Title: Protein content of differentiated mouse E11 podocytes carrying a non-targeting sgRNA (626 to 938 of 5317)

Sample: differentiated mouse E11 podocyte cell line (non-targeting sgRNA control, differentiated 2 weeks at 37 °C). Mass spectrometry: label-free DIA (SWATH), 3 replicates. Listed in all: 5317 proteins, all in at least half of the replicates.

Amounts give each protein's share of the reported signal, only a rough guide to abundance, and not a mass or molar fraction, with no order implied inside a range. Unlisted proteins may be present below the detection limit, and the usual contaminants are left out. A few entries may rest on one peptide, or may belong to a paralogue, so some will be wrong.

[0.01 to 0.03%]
- Abce1 ATP-binding cassette sub-family E member 1
- Acad9 Complex I assembly factor ACAD9, mitochondrial
- Acads Short-chain specific acyl-CoA dehydrogenase, mitochondrial
- Acadvl Very long-chain specific acyl-CoA dehydrogenase, mitochondrial
- Aco1 Cytoplasmic aconitate hydratase
- Acot13 Acyl-coenzyme A thioesterase 13
- Acot2 Acyl-coenzyme A thioesterase 2, mitochondrial
- Acot9 Acyl-coenzyme A thioesterase 9, mitochondrial
- Actr1a/Actr1b Alpha-centractin
- Adamts1 A disintegrin and metalloproteinase with thrombospondin motifs 1
- Aga N(4)-(beta-N-acetylglucosaminyl)-L-asparaginase
- Ahnak2 AHNAK nucleoprotein 2
- Aifm1 Apoptosis-inducing factor 1, mitochondrial
- Aimp1 Aminoacyl tRNA synthase complex-interacting multifunctional protein 1
- Aimp2 Aminoacyl tRNA synthase complex-interacting multifunctional protein 2
- Ak3 GTP:AMP phosphotransferase AK3, mitochondrial
- Aldh1a1 Aldehyde dehydrogenase 1A1
- Anxa4 Annexin A4
- Ap1b1/Ap2b1 AP-1 complex subunit beta-1
- Ap2a1/Ap2a2 AP-2 complex subunit alpha-1
- Ap2m1 AP-2 complex subunit mu
- Apmap Adipocyte plasma membrane-associated protein
- App Amyloid-beta precursor protein
- Arf5 ADP-ribosylation factor 5
- Arf6 ADP-ribosylation factor 6
- Arl1 ADP-ribosylation factor-like protein 1
- Arl15 ADP-ribosylation factor-like protein 15
- Arl6ip5 PRA1 family protein 3
- Arpc1a/Arpc1b Actin-related protein 2/3 complex subunit 1A
- Arpc1b Actin-related protein 2/3 complex subunit 1B
- Arsb Arylsulfatase B
- Asns Asparagine synthetase [glutamine-hydrolyzing]
- Atad2 ATPase family AAA domain-containing protein 2
- Atl1/Atl3 Atlastin-1
- Atl3 Atlastin-3
- Atox1 Copper transport protein ATOX1
- Atp1b1 Sodium/potassium-transporting ATPase subunit beta-1
- Atp1b3 Sodium/potassium-transporting ATPase subunit beta-3
- Atp5f1e ATP synthase F(1) complex subunit epsilon, mitochondrial
- Atp6v0c V-type proton ATPase 16 kDa proteolipid subunit c
- Atp6v1a V-type proton ATPase catalytic subunit A
- Bag2 BAG family molecular chaperone regulator 2
- Bax Apoptosis regulator BAX
- Bzw1 eIF5-mimic protein 2
- Bzw2/Bzw1 eIF5-mimic protein 1
- Cacybp Calcyclin-binding protein
- Cad Multifunctional protein CAD
- Cadm1 Cell adhesion molecule 1
- Capn2 Calpain-2 catalytic subunit
- Capns1 Calpain small subunit 1
- Caprin1 Caprin-1
- Capza2 F-actin-capping protein subunit alpha-2
- Cbr2 Carbonyl reductase [NADPH] 2
- Cd2ap CD2-associated protein
- Cd44 CD44 antigen
- Cd81 CD81 antigen
- Cd9 CD9 antigen
- Cdh2 Cadherin-2
- Celf1 CUGBP Elav-like family member 1
- Chchd2 Coiled-coil-helix-coiled-coil-helix domain-containing protein 2
- Clta Clathrin light chain A
- Cnih4 Protein cornichon homolog 4
- Cnpy2 Protein canopy homolog 2
- Copa Coatomer subunit alpha
- Copb1 Coatomer subunit beta
- Cpsf6 Cleavage and polyadenylation specificity factor subunit 6
- Crip2 Cysteine-rich protein 2
- Cse1l Exportin-2
- Csnk2b Casein kinase II subunit beta
- Csrp1 Cysteine and glycine-rich protein 1
- Ctnna1 Catenin alpha-1
- Ctps1 CTP synthase 1
- Cycs Cytochrome c, somatic
- Dad1 Dolichyl-diphosphooligosaccharide--protein glycosyltransferase subunit DAD1
- Dbi Acyl-CoA-binding protein
- Dctn2 Dynactin subunit 2
- Ddah2 Putative hydrolase DDAH2
- Ddb1 DNA damage-binding protein 1
- Ddx1 ATP-dependent RNA helicase DDX1
- Ddx6 Probable ATP-dependent RNA helicase DDX6
- Des Desmin
- Dhx15 ATP-dependent RNA helicase DHX15
- Echs1 Enoyl-CoA hydratase, mitochondrial
- Eci1 Enoyl-CoA delta isomerase 1, mitochondrial
- Eif1 Eukaryotic translation initiation factor 1
- Eif2s2 Eukaryotic translation initiation factor 2 subunit 2
- Eif3a Eukaryotic translation initiation factor 3 subunit A
- Eif3b Eukaryotic translation initiation factor 3 subunit B
- Eif3d Eukaryotic translation initiation factor 3 subunit D
- Eif3g Eukaryotic translation initiation factor 3 subunit G
- Eif3h Eukaryotic translation initiation factor 3 subunit H
- Eif3i Eukaryotic translation initiation factor 3 subunit I
- Eif3l Eukaryotic translation initiation factor 3 subunit L
- Eif4b Eukaryotic translation initiation factor 4B
- Eif4g1 Eukaryotic translation initiation factor 4 gamma 1
- Eif6 Eukaryotic translation initiation factor 6
- Elob Elongin-B
- Emd Emerin
- Eprs1 Bifunctional glutamate/proline--tRNA ligase
- Erlin2/Erlin1 Erlin-2
- Etf1 Eukaryotic peptide chain release factor subunit 1
- Ewsr1 RNA-binding protein EWS
- Fabp5 Fatty acid-binding protein 5
- Fads3 Fatty acid desaturase 3
- Fam162a Protein FAM162A
- Fasn Fatty acid synthase
- Fhl2 Four and a half LIM domains protein 2
- Fhl3 Four and a half LIM domains protein 3
- Fkbp3 Peptidyl-prolyl cis-trans isomerase FKBP3
- Fkbp9 Peptidyl-prolyl cis-trans isomerase FKBP9
- Fubp1 Far upstream element-binding protein 1
- Fv4 Retrovirus-related Env polyprotein from Fv-4 locus
- Fxr1 RNA-binding protein FXR1
- Garin5a Golgi-associated RAB2 interactor protein 5A
- Gart Trifunctional purine biosynthetic protein adenosine-3
- Gatd3 Glutamine amidotransferase-like class 1 domain-containing protein 3, mitochondrial
- Gclm Glutamate--cysteine ligase regulatory subunit
- Get3 ATPase GET3
- Glmp Glycosylated lysosomal membrane protein
- Glo1 Lactoylglutathione lyase
- Glrx3 Glutaredoxin-3
- Gm2a Ganglioside GM2 activator
- Gmps GMP synthase [glutamine-hydrolyzing]
- Gna11/Gnaq Guanine nucleotide-binding protein subunit alpha-11
- Gng12 Guanine nucleotide-binding protein G(I)/G(S)/G(O) subunit gamma-12
- Got1 Aspartate aminotransferase, cytoplasmic
- Gpc4 Glypican-4
- Gpd2 Glycerol-3-phosphate dehydrogenase, mitochondrial
- Grpel1 GrpE protein homolog 1, mitochondrial
- Gsr Glutathione reductase, mitochondrial
- Gsta4/Gsta3 Glutathione S-transferase A4
- Gstm3 Glutathione S-transferase Mu 3
- H1-0 Histone H1.0
- H1f10 H1 histone family, member X
- Hdac1 Histone deacetylase 1
- Hexb Beta-hexosaminidase subunit beta
- Hnrnpr Heterogeneous nuclear ribonucleoprotein R
- Hp1bp3 Heterochromatin protein 1-binding protein 3
- Hprt1 Hypoxanthine-guanine phosphoribosyltransferase
- Hspa4 Heat shock 70 kDa protein 4
- Hsph1 Heat shock protein 105 kDa
- Ide Insulin-degrading enzyme
- Idh3g Isocitrate dehydrogenase [NAD] subunit gamma 1, mitochondrial
- Impdh2 Inosine-5'-monophosphate dehydrogenase 2
- Inpp5f Phosphatidylinositide phosphatase SAC2
- Iqgap1 Ras GTPase-activating-like protein IQGAP1
- Irf2bp2/Irf2bpl Interferon regulatory factor 2-binding protein 2
- Itga1 Integrin alpha-1
- Lap3 Cytosol aminopeptidase
- Lars1 Leucine--tRNA ligase, cytoplasmic
- Lims1 LIM and senescent cell antigen-like-containing domain protein 1
- Lrp1 Prolow-density lipoprotein receptor-related protein 1
- Lrp2 Low-density lipoprotein receptor-related protein 2
- Lrpap1 Alpha-2-macroglobulin receptor-associated protein
- Lrpprc Leucine-rich PPR motif-containing protein, mitochondrial
- Lsm3 U6 snRNA-associated Sm-like protein LSm3
- Lxn Latexin
- M6pr Cation-dependent mannose-6-phosphate receptor
- Magoh/Magohb Protein mago nashi homolog
- Manf Mesencephalic astrocyte-derived neurotrophic factor
- Maob Amine oxidase [flavin-containing] B
- Map1b Microtubule-associated protein 1B
- Mapre1 Microtubule-associated protein RP/EB family member 1
- Mars1 Methionine--tRNA ligase, cytoplasmic
- Mbnl2/Mbnl1 Muscleblind-like protein 2
- Mcm2 DNA replication licensing factor MCM2
- Mcm5 DNA replication licensing factor MCM5
- Mcm6 DNA replication licensing factor MCM6
- Mcu Calcium uniporter protein, mitochondrial
- Mtap S-methyl-5'-thioadenosine phosphorylase
- Mtch1 Mitochondrial carrier homolog 1
- Mtch2 Mitochondrial carrier homolog 2
- Mtdh Protein LYRIC
- Mthfd1l Monofunctional C1-tetrahydrofolate synthase, mitochondrial
- Mvp Major vault protein
- Naa15 N-alpha-acetyltransferase 15, NatA auxiliary subunit
- Ncam1 Neural cell adhesion molecule 1
- Ncln BOS complex subunit NCLN
- Ndufab1 Acyl carrier protein, mitochondrial
- Ndufb5 NADH dehydrogenase [ubiquinone] 1 beta subcomplex subunit 5, mitochondrial
- Ndufb6 NADH dehydrogenase [ubiquinone] 1 beta subcomplex subunit 6
- Ndufc2 NADH dehydrogenase [ubiquinone] 1 subunit C2
- Ndufs1 NADH-ubiquinone oxidoreductase 75 kDa subunit, mitochondrial
- Nipsnap2 Protein NipSnap homolog 2
- Nolc1 Nucleolar and coiled-body phosphoprotein 1
- Nop58 Nucleolar protein 58
- Nras/Kras/Hras GTPase NRas
- Nudt21 Cleavage and polyadenylation specificity factor subunit 5
- Ogdh 2-oxoglutarate dehydrogenase complex component E1
- Ola1 Obg-like ATPase 1
- Otub1 Ubiquitin thioesterase OTUB1
- Palld Palladin
- Pcyox1 Prenylcysteine oxidase 1
- Pdap1 28 kDa heat- and acid-stable phosphoprotein
- Pdgfrb/Mapk1/Mapk3 Platelet-derived growth factor receptor beta
- Pdhb Pyruvate dehydrogenase E1 component subunit beta, mitochondrial
- Pdlim7 PDZ and LIM domain protein 7
- Pfkl ATP-dependent 6-phosphofructokinase, liver type
- Pfn2 Profilin-2
- Pgd 6-phosphogluconate dehydrogenase, decarboxylating
- Picalm Phosphatidylinositol-binding clathrin assembly protein
- Plgrkt Plasminogen receptor (KT)
- Plod3 Multifunctional procollagen lysine hydroxylase and glycosyltransferase LH3
- Plscr1 Phospholipid scramblase 1
- Pmpca Mitochondrial-processing peptidase subunit alpha
- Pmpcb/Uqcrc1 Mitochondrial-processing peptidase subunit beta
- Ppa1 Inorganic pyrophosphatase
- Ppic Peptidyl-prolyl cis-trans isomerase C
- Ppp1r12a Protein phosphatase 1 regulatory subunit 12A
- Ppp2ca Serine/threonine-protein phosphatase 2A catalytic subunit alpha isoform
- Prkaca/Prkacb cAMP-dependent protein kinase catalytic subunit alpha
- Prkar1b/Prkar1a cAMP-dependent protein kinase type I-beta regulatory subunit
- Prpf8 Pre-mRNA-processing-splicing factor 8
- Psma2 Proteasome subunit alpha type-2
- Psma3 Proteasome subunit alpha type-3
- Psma5 Proteasome subunit alpha type-5
- Psma6 Proteasome subunit alpha type-6
- Psmb2 Proteasome subunit beta type-2
- Psmb3 Proteasome subunit beta type-3
- Psmb5 Proteasome subunit beta type-5
- Psmb7 Proteasome subunit beta type-7
- Psmc2 26S proteasome regulatory subunit 7
- Psmc3 26S proteasome regulatory subunit 6A
- Psmc4 26S proteasome regulatory subunit 6B
- Psmc5 26S proteasome regulatory subunit 8
- Psmd12 26S proteasome non-ATPase regulatory subunit 12
- Psmd2 26S proteasome non-ATPase regulatory subunit 2
- Psmd8 26S proteasome non-ATPase regulatory subunit 8
- Psme1 Proteasome activator complex subunit 1
- Ptgr1 Prostaglandin reductase 1
- Ptms Parathymosin
- Ptprm/Ptprk Receptor-type tyrosine-protein phosphatase mu
- Puf60 Poly(U)-binding-splicing factor PUF60
- Rab10 Ras-related protein Rab-10
- Rab14 Ras-related protein Rab-14
- Rab1b Ras-related protein Rab-1B
- Rab21 Ras-related protein Rab-21
- Rab35 Ras-related protein Rab-35
- Rab3ip Rab-3A-interacting protein
- Rad23b UV excision repair protein RAD23 homolog B
- Ranbp1 Ran-specific GTPase-activating protein
- Rars1 Arginine--tRNA ligase, cytoplasmic
- Rbm39 RNA-binding protein 39
- Rbm8a RNA-binding protein 8A
- Rdx Radixin
- Rexo2 Oligoribonuclease, mitochondrial
- Rpl28 Large ribosomal subunit protein eL28
- Rpl39 Large ribosomal subunit protein eL39
- Rps27l Small ribosomal subunit protein eS27-like
- Rrbp1 Ribosome-binding protein 1
- Rsu1 Ras suppressor protein 1
- Rtcb RNA-splicing ligase RtcB homolog
- Ruvbl1 RuvB-like 1
- Samhd1 Deoxynucleoside triphosphate triphosphohydrolase SAMHD1
- Samm50 Sorting and assembly machinery component 50 homolog
- Scarb2 Lysosome membrane protein 2
- Scpep1 Retinoid-inducible serine carboxypeptidase
- Sec11a Signal peptidase complex catalytic subunit SEC11A
- Sec31a Protein transport protein Sec31A
- Sec61g Protein transport protein Sec61 subunit gamma
- Sf1 Splicing factor 1
- Sf3b1 Splicing factor 3B subunit 1
- Sf3b2 Splicing factor 3B subunit 2
- Sf3b3 Splicing factor 3B subunit 3
- Sgta Small glutamine-rich tetratricopeptide repeat-containing protein alpha
- Skp1 S-phase kinase-associated protein 1
- Slc7a6/Slc7a5 Y+L amino acid transporter 2
- Slirp SRA stem-loop-interacting RNA-binding protein, mitochondrial
- Smarca5 SWI/SNF-related matrix-associated actin-dependent regulator of chromatin subfamily A member 5
- Smurf1 E3 ubiquitin-protein ligase SMURF1
- Snrpa/Snrpb2 U1 small nuclear ribonucleoprotein A
- Sod2 Superoxide dismutase [Mn], mitochondrial
- Sparc SPARC
- Spcs3 Signal peptidase complex subunit 3
- Sptan1 Spectrin alpha chain, non-erythrocytic 1
- Srm Spermidine synthase
- Srsf6 Serine/arginine-rich splicing factor 6
- Srsf9 Serine/arginine-rich splicing factor 9
- Sucla2 Succinate--CoA ligase [ADP-forming] subunit beta, mitochondrial
- Suclg1 Succinate--CoA ligase [ADP/GDP-forming] subunit alpha, mitochondrial
- Suclg2 Succinate--CoA ligase [GDP-forming] subunit beta, mitochondrial
- Sumo1 Small ubiquitin-related modifier 1
- Surf4 Surfeit locus protein 4
- Tars1 Threonine--tRNA ligase 1, cytoplasmic
- Tbca Tubulin-specific chaperone A
- Tecr Very-long-chain enoyl-CoA reductase
- Tfg TFG protein
- Tfrc Transferrin receptor protein 1
- Timm50 Mitochondrial import inner membrane translocase subunit TIM50
- Tm9sf3 Transmembrane 9 superfamily member 3
- Tmc5 Transmembrane channel-like protein 5
- Tmed2 Transmembrane emp24 domain-containing protein 2
- Tmem33 Transmembrane protein 33
- Tmem43 Transmembrane protein 43
- Tmx3 Protein disulfide-isomerase TMX3
- Tnpo1/Tnpo2 Transportin-1
- Tomm22 Mitochondrial import receptor subunit TOM22 homolog
- Tpd52l2 Tumor protein D54
- Tpp2 Tripeptidyl-peptidase 2
- Tra2b Transformer-2 protein homolog beta
- Trap1 Heat shock protein 75 kDa, mitochondrial
- Txndc17 Thioredoxin domain-containing protein 17
- Ube2d3/Ube2d2 Ubiquitin-conjugating enzyme E2 D3
- Ube2i SUMO-conjugating enzyme UBC9
- Ubqln1 Ubiquilin-1
- Uggt1 UDP-glucose:glycoprotein glucosyltransferase 1
- Uqcr10 Cytochrome b-c1 complex subunit 9
- Uqcrc2 Cytochrome b-c1 complex subunit 2, mitochondrial
- Usp5 Ubiquitin carboxyl-terminal hydrolase 5
- Vamp8 Vesicle-associated membrane protein 8
- Vars1 Valine--tRNA ligase
- Vbp1 Prefoldin subunit 3
- Xpo1 Exportin-1